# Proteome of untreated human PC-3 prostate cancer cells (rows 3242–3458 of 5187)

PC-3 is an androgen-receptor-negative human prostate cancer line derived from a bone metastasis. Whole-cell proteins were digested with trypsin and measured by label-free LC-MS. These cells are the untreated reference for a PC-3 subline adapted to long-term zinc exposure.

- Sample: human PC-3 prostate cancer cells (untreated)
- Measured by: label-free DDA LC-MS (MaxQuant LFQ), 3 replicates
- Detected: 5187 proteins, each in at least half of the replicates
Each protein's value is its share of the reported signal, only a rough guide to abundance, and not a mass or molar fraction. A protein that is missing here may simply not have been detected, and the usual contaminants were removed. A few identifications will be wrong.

Gene name,Accession,Name,Amount (ppm),Found in
NFKB1,P19838,Nuclear factor NF-kappa-B p105 subunit,14,3/3
TAMM41,Q96BW9,"Phosphatidate cytidylyltransferase, mitochondrial",14,3/3
OAS2,P29728,2'-5'-oligoadenylate synthase 2,14,3/3
FBXL18,Q96ME1,F-box/LRR-repeat protein 18,14,3/3
F11R,Q9Y624,Junctional adhesion molecule A,14,3/3
SAMD4B,Q5PRF9,Protein Smaug homolog 2,14,3/3
RBBP5,Q15291,Retinoblastoma-binding protein 5,14,3/3
MOSPD2,Q8NHP6,Motile sperm domain-containing protein 2,14,3/3
PPIE,Q9UNP9,Peptidyl-prolyl cis-trans isomerase E,14,3/3
ABHD16A,O95870,Phosphatidylserine lipase ABHD16A,14,3/3
RAB4A,P20338,Ras-related protein Rab-4A,14,3/3
ALDH2,P05091,"Aldehyde dehydrogenase, mitochondrial",14,3/3
SPOUT1,Q5T280,28S rRNA (uridine-N(3))-methyltransferase,14,3/3
WDR4,P57081,tRNA (guanine-N(7)-)-methyltransferase non-catalytic subunit WDR4,14,3/3
YIPF5,Q969M3,Protein YIPF5,14,3/3
SMAP,O00193,Small acidic protein,14,3/3
TMT1B,Q6UX53,Thiol S-methyltransferase TMT1B,14,3/3
LMAN2L,Q9H0V9,VIP36-like protein,14,3/3
TRIOBP,Q9H2D6,TRIO and F-actin-binding protein,14,3/3
MGAT2,Q10469,"Alpha-1,6-mannosyl-glycoprotein 2-beta-N-acetylglucosaminyltransferase",14,3/3
SRA1,Q9HD15,Steroid receptor RNA activator 1,14,3/3
MFN2,O95140,Mitofusin-2,14,3/3
LIMD1,Q9UGP4,LIM domain-containing protein 1,14,3/3
GSTT1,P30711,Glutathione S-transferase theta-1,14,3/3
NRBF2,Q96F24,Nuclear receptor-binding factor 2,14,3/3
TXNL4A,P83876,Thioredoxin-like protein 4A,14,3/3
POLR3C,Q9BUI4,DNA-directed RNA polymerase III subunit RPC3,14,3/3
PAXBP1,Q9Y5B6,PAX3- and PAX7-binding protein 1,14,3/3
SLFN5,Q08AF3,Schlafen family member 5,14,3/3
GTPBP10,A4D1E9,GTP-binding protein 10,14,2/3
SPATA20,Q8TB22,Spermatogenesis-associated protein 20,14,3/3
TAPBP,O15533,Tapasin,14,3/3
ABCB10,Q9NRK6,"ATP-binding cassette sub-family B member 10, mitochondrial",14,3/3
ATP6V1D,Q9Y5K8,V-type proton ATPase subunit D,14,3/3
DAGLB,Q8NCG7,Diacylglycerol lipase-beta,14,3/3
SLC29A1,Q99808,Equilibrative nucleoside transporter 1,14,3/3
GOLM2,Q6P4E1,Protein GOLM2,14,3/3
HERC2,O95714,E3 ubiquitin-protein ligase HERC2,14,3/3
FGF2,P09038,Fibroblast growth factor 2,14,3/3
FAM3C,Q92520,Protein FAM3C,14,3/3
ABCD1,P33897,ATP-binding cassette sub-family D member 1,14,3/3
TELO2,Q9Y4R8,Telomere length regulation protein TEL2 homolog,14,3/3
FYTTD1,Q96QD9,UAP56-interacting factor,14,3/3
IFI35,P80217,Interferon-induced 35 kDa protein,14,3/3
STAT2,P52630,Signal transducer and activator of transcription 2,14,3/3
PIH1D1,Q9NWS0,PIH1 domain-containing protein 1,14,3/3
SRR,Q9GZT4,Serine racemase,14,3/3
GOSR1,O95249,Golgi SNAP receptor complex member 1,14,3/3
MTERF4,Q7Z6M4,"Transcription termination factor 4, mitochondrial",14,3/3
TMEM256,Q8N2U0,Transmembrane protein 256,14,3/3
PDK1,Q15118,"[Pyruvate dehydrogenase (acetyl-transferring)] kinase isozyme 1, mitochondrial",14,3/3
AKR1C3,P42330,Aldo-keto reductase family 1 member C3,14,3/3
DUS2,Q9NX74,tRNA-dihydrouridine(20) synthase [NAD(P)+]-like,14,3/3
SIRT1,Q96EB6,NAD-dependent protein deacetylase sirtuin-1,14,3/3
ZSWIM8,A7E2V4,Zinc finger SWIM domain-containing protein 8,14,3/3
THNSL1,Q8IYQ7,Threonine synthase-like 1,14,3/3
DPP7,Q9UHL4,Dipeptidyl peptidase 2,14,3/3
AAMDC,Q9H7C9,Mth938 domain-containing protein,14,3/3
PKN1,Q16512,Serine/threonine-protein kinase N1,14,3/3
SLC12A4,Q9UP95,Solute carrier family 12 member 4,14,3/3
KYAT3,Q6YP21,Kynurenine--oxoglutarate transaminase 3,14,3/3
DHRS1,Q96LJ7,Dehydrogenase/reductase SDR family member 1,14,3/3
TIMM10,P62072,Mitochondrial import inner membrane translocase subunit Tim10,14,3/3
SMARCB1,Q12824,SWI/SNF-related matrix-associated actin-dependent regulator of chromatin subfamily B member 1,14,3/3
DDX51,Q8N8A6,ATP-dependent RNA helicase DDX51,14,3/3
IPO8,O15397,Importin-8,14,3/3
DDX19A,Q9NUU7,ATP-dependent RNA helicase DDX19A,14,3/3
JMJD1C,Q15652,Probable JmjC domain-containing histone demethylation protein 2C,14,3/3
KIF3A,Q9Y496,Kinesin-like protein KIF3A,14,3/3
C11orf54,Q9H0W9,Ester hydrolase C11orf54,14,3/3
PCID2,Q5JVF3,PCI domain-containing protein 2,14,3/3
BTAF1,O14981,TATA-binding protein-associated factor 172,14,3/3
CDC42EP2,O14613,Cdc42 effector protein 2,14,3/3
MPZL1,O95297,Myelin protein zero-like protein 1,13,3/3
NPC2,P61916,NPC intracellular cholesterol transporter 2,13,3/3
TXNDC9,O14530,Thioredoxin domain-containing protein 9,13,3/3
RPS6KB1,P23443,Ribosomal protein S6 kinase beta-1,13,3/3
TBK1,Q9UHD2,Serine/threonine-protein kinase TBK1,13,3/3
CNOT3,O75175,CCR4-NOT transcription complex subunit 3,13,3/3
JAGN1,Q8N5M9,Protein jagunal homolog 1,13,3/3
TOR1A,O14656,Torsin-1A,13,3/3
CRIP1,P50238,Cysteine-rich protein 1,13,2/3
KCTD12,Q96CX2,BTB/POZ domain-containing protein KCTD12,13,3/3
NDUFA7,O95182,NADH dehydrogenase [ubiquinone] 1 alpha subcomplex subunit 7,13,3/3
SLC27A4,Q6P1M0,Long-chain fatty acid transport protein 4,13,3/3
LONP2,Q86WA8,"Lon protease homolog 2, peroxisomal",13,3/3
CLDN3,O15551,Claudin-3,13,3/3
UQCC2,Q9BRT2,Ubiquinol-cytochrome c reductase complex assembly factor 2,13,3/3
COG7,P83436,Conserved oligomeric Golgi complex subunit 7,13,3/3
ERI3,O43414,ERI1 exoribonuclease 3,13,3/3
LANCL2,Q9NS86,LanC-like protein 2,13,3/3
TMA16,Q96EY4,Translation machinery-associated protein 16,13,3/3
NOM1,Q5C9Z4,Nucleolar MIF4G domain-containing protein 1,13,3/3
NDUFAF7,Q7L592,"Protein arginine methyltransferase NDUFAF7, mitochondrial",13,3/3
CTHRC1,Q96CG8,Collagen triple helix repeat-containing protein 1,13,3/3
UTP23,Q9BRU9,rRNA-processing protein UTP23 homolog,13,3/3
BABAM2,Q9NXR7,BRISC and BRCA1-A complex member 2,13,3/3
SLC35E1,Q96K37,Solute carrier family 35 member E1,13,3/3
NRM,Q8IXM6,Nurim,13,3/3
PAFAH2,Q99487,"Platelet-activating factor acetylhydrolase 2, cytoplasmic",13,2/3
FAM83D,Q9H4H8,Protein FAM83D,13,3/3
MALSU1,Q96EH3,Mitochondrial assembly of ribosomal large subunit protein 1,13,3/3
IFT27,Q9BW83,Intraflagellar transport protein 27 homolog,13,3/3
ASB9,Q96DX5,Ankyrin repeat and SOCS box protein 9,13,3/3
WASF2,Q9Y6W5,Actin-binding protein WASF2,13,3/3
RPP40,O75818,Ribonuclease P protein subunit p40,13,3/3
IFIT5,Q13325,Interferon-induced protein with tetratricopeptide repeats 5,13,3/3
STK24,Q9Y6E0,Serine/threonine-protein kinase 24,13,3/3
USP19,O94966,Ubiquitin carboxyl-terminal hydrolase 19,13,3/3
HOOK3,Q86VS8,Protein Hook homolog 3,13,3/3
RIOX1,Q9H6W3,Ribosomal oxygenase 1,13,3/3
SIK2,Q9H0K1,Serine/threonine-protein kinase SIK2,13,3/3
ZMYM4,Q5VZL5,Zinc finger MYM-type protein 4,13,3/3
TOX4,O94842,TOX high mobility group box family member 4,13,3/3
CWC27,Q6UX04,Spliceosome-associated protein CWC27 homolog,13,3/3
TDRKH,Q9Y2W6,Tudor and KH domain-containing protein,13,3/3
MSTO1,Q9BUK6,Protein misato homolog 1,13,3/3
AFDN,P55196,Afadin,13,3/3
MRPS30,Q9NP92,Large ribosomal subunit protein mL65,13,3/3
CXXC1,Q9P0U4,CXXC-type zinc finger protein 1,13,3/3
GCFC2,P16383,Intron Large complex component GCFC2,13,3/3
NDUFS4,O43181,"NADH dehydrogenase [ubiquinone] iron-sulfur protein 4, mitochondrial",13,3/3
SMTN,P53814,Smoothelin,13,3/3
NMNAT1,Q9HAN9,Nicotinamide/nicotinic acid mononucleotide adenylyltransferase 1,13,3/3
NSA2,O95478,Ribosome biogenesis protein NSA2 homolog,13,3/3
YY1,P25490,Transcriptional repressor protein YY1,13,3/3
DUS3L,Q96G46,tRNA-dihydrouridine(47) synthase [NAD(P)(+)]-like,13,3/3
POLD3,Q15054,DNA polymerase delta subunit 3,13,3/3
GMPR2,Q9P2T1,GMP reductase 2,13,3/3
SCAF1,Q9H7N4,"Splicing factor, arginine/serine-rich 19",13,3/3
CDC27,P30260,Cell division cycle protein 27 homolog,13,3/3
ERAP2,Q6P179,Endoplasmic reticulum aminopeptidase 2,13,3/3
K7EQG2,K7EQG2,Uncharacterized protein,13,3/3
CYP27A1,Q02318,"Sterol 26-hydroxylase, mitochondrial",13,3/3
BAG5,Q9UL15,BAG family molecular chaperone regulator 5,13,3/3
PTPN2,P17706,Tyrosine-protein phosphatase non-receptor type 2,13,3/3
ARAF,P10398,Serine/threonine-protein kinase A-Raf,13,3/3
HMG20A,Q9NP66,High mobility group protein 20A,13,3/3
DNASE2,O00115,Deoxyribonuclease-2-alpha,13,3/3
SLMAP,Q14BN4,Sarcolemmal membrane-associated protein,13,3/3
HDGFL3,Q9Y3E1,Hepatoma-derived growth factor-related protein 3,13,3/3
RABIF,P47224,Guanine nucleotide exchange factor MSS4,13,3/3
SAAL1,Q96ER3,Protein SAAL1,13,3/3
MRPL20,Q9BYC9,Large ribosomal subunit protein bL20m,13,3/3
TRAPPC5,Q8IUR0,Trafficking protein particle complex subunit 5,13,3/3
CCNT1,O60563,Cyclin-T1,13,3/3
TBCC,Q15814,Tubulin-specific chaperone C,13,3/3
MRPS11,P82912,Small ribosomal subunit protein uS11m,13,3/3
ORMDL1/ORMDL2,Q9P0S3,ORM1-like protein 1,13,3/3
DLGAP4,Q9Y2H0,Disks large-associated protein 4,12,3/3
PHF3,Q92576,PHD finger protein 3,12,3/3
UBE2V2,Q15819,Ubiquitin-conjugating enzyme E2 variant 2,12,3/3
DTX3L,Q8TDB6,E3 ubiquitin-protein ligase DTX3L,12,3/3
DNAJC17,Q9NVM6,DnaJ homolog subfamily C member 17,12,3/3
ENPP4,Q9Y6X5,Bis(5'-adenosyl)-triphosphatase ENPP4,12,3/3
CREBBP,Q92793,CREB-binding protein,12,3/3
EXOSC3,Q9NQT5,Exosome complex component RRP40,12,3/3
ADAM15,Q13444,Disintegrin and metalloproteinase domain-containing protein 15,12,3/3
FAM114A2,Q9NRY5,Protein FAM114A2,12,3/3
CGAS,Q8N884,Cyclic GMP-AMP synthase,12,3/3
TNFAIP2,Q03169,Tumor necrosis factor alpha-induced protein 2,12,3/3
ELOVL5,Q9NYP7,Very long chain fatty acid elongase 5,12,3/3
CTPS2,Q9NRF8,CTP synthase 2,12,3/3
PTK7,Q13308,Inactive tyrosine-protein kinase 7,12,3/3
ATP6V0A2,Q9Y487,V-type proton ATPase 116 kDa subunit a 2,12,3/3
UBE2R2,Q712K3,Ubiquitin-conjugating enzyme E2 R2,12,3/3
PRNP,P04156,Major prion protein,12,3/3
WDR70,Q9NW82,WD repeat-containing protein 70,12,3/3
UBAP2,Q5T6F2,Ubiquitin-associated protein 2,12,3/3
RBM19,Q9Y4C8,Probable RNA-binding protein 19,12,3/3
MIPEP,Q99797,Mitochondrial intermediate peptidase,12,3/3
AFAP1,Q8N556,Actin filament-associated protein 1,12,3/3
DHX57,Q6P158,Putative ATP-dependent RNA helicase DHX57,12,3/3
PCCB,P05166,"Propionyl-CoA carboxylase beta chain, mitochondrial",12,3/3
CCDC12,Q8WUD4,Coiled-coil domain-containing protein 12,12,3/3
EFNB2,P52799,Ephrin-B2,12,3/3
SMG9,Q9H0W8,Nonsense-mediated mRNA decay factor SMG9,12,3/3
JMJD6,Q6NYC1,Bifunctional arginine demethylase and lysyl-hydroxylase JMJD6,12,3/3
GTF3C3,Q9Y5Q9,General transcription factor 3C polypeptide 3,12,3/3
VPS39,Q96JC1,Vam6/Vps39-like protein,12,3/3
CYBC1,Q9BQA9,Cytochrome b-245 chaperone 1,12,3/3
TMX4,Q9H1E5,Thioredoxin-related transmembrane protein 4,12,3/3
PLCH1,Q4KWH8,"1-phosphatidylinositol 4,5-bisphosphate phosphodiesterase eta-1",12,3/3
RNF13,O43567,E3 ubiquitin-protein ligase RNF13,12,3/3
DCTD,P32321,Deoxycytidylate deaminase,12,3/3
MGME1,Q9BQP7,Mitochondrial genome maintenance exonuclease 1,12,3/3
ARHGAP35,Q9NRY4,Rho GTPase-activating protein 35,12,3/3
PAH,P00439,Phenylalanine-4-hydroxylase,12,3/3
ZC3HC1,Q86WB0,Zinc finger C3HC-type protein 1,12,3/3
RPP38,P78345,Ribonuclease P protein subunit p38,12,3/3
MRPL30,Q8TCC3,Large ribosomal subunit protein uL30m,12,3/3
NIPBL,Q6KC79,Nipped-B-like protein,12,3/3
RRP8,O43159,Ribosomal RNA-processing protein 8,12,3/3
CBS,P35520,Cystathionine beta-synthase,12,3/3
WAPL,Q7Z5K2,Wings apart-like protein homolog,12,3/3
PRKCI,P41743,Protein kinase C iota type,12,3/3
IDI1,Q13907,Isopentenyl-diphosphate Delta-isomerase 1,12,3/3
HSPA2,P54652,Heat shock-related 70 kDa protein 2,12,3/3
MRTFB,Q9ULH7,Myocardin-related transcription factor B,12,3/3
RIMOC1,A6NDU8,RAB7A-interacting MON1-CCZ1 complex subunit 1,12,3/3
DDHD2,O94830,Triacylglycerol hydrolase DDHD2,12,3/3
NIBAN1,Q9BZQ8,Protein Niban 1,12,3/3
WIZ,O95785,Protein Wiz,12,3/3
MRPL2,Q5T653,Large ribosomal subunit protein uL2m,12,3/3
CDK6,Q00534,Cyclin-dependent kinase 6,12,3/3
TOM1,O60784,Target of Myb1 membrane trafficking protein,12,3/3
TMEM87A,Q8NBN3,Transmembrane protein 87A,12,3/3
ELAVL2/ELAVL4,Q12926,ELAV-like protein 2,12,3/3
HS1BP3,Q53T59,HCLS1-binding protein 3,12,3/3
NUBP2,Q9Y5Y2,Cytosolic Fe-S cluster assembly factor NUBP2,12,3/3
INTS5,Q6P9B9,Integrator complex subunit 5,12,3/3
MGAT1,P26572,"Alpha-1,3-mannosyl-glycoprotein 2-beta-N-acetylglucosaminyltransferase",12,3/3
TRIM22,Q8IYM9,E3 ubiquitin-protein ligase TRIM22,12,2/3
ARHGEF18,Q6ZSZ5,Rho guanine nucleotide exchange factor 18,12,3/3
MBD2,Q9UBB5,Methyl-CpG-binding domain protein 2,12,3/3
ITSN1,Q15811,Intersectin-1,12,2/3
GAK,O14976,Cyclin-G-associated kinase,12,3/3